# Small ribosomal subunit protein bS1c (LOC100812847), Glycine max

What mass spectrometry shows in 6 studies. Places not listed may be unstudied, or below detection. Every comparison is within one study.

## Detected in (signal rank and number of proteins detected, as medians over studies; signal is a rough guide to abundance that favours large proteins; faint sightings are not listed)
• leaf; #350 of 1800 (4 studies, 280 to 520)
• leaf (Glycine max with Tetranychus urticae); #240 of 840 (1 study)
• seed; #1800 of 3500 (1 study)
• root; #3000 of 5500 (1 study)

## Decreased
• low phosphate vs high phosphate [first trifoliate leaves of soybean (Williams 82) seedlings grown hydroponically]: 2x (n=3)